# BT_3529, Aldose 1-epimerase (EC 5.1.3.3), Bacteroides thetaiotaomicron

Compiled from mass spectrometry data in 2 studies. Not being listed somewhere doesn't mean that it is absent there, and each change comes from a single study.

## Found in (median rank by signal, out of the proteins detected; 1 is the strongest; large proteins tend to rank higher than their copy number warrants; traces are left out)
- cultured cells  rank 1500 of 2200 (1 study)

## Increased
- Bacteroides thetaiotaomicron VPI-5482 cultures in minimal medium; egg-white protein vs glucose as sole carbon source: quantified only in Egg white (n=3)
- Bacteroides thetaiotaomicron VPI-5482 cultures in minimal medium; mucin vs glucose as sole carbon source: quantified only in Mucin (n=3)
- Bacteroides thetaiotaomicron VPI-5482 cultures in minimal medium; soy protein vs glucose as sole carbon source: quantified only in Soy protein (n=3)

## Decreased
- whole cells of Bacteroides thetaiotaomicron VPI-5482; BT1221 (G6PDH) deletion vs wild type: 3.1× (n=6)
- whole cells of Bacteroides thetaiotaomicron VPI-5482; ppGpp0 in rokA deletion vs rokA deletion alone: 1.9× (n=5)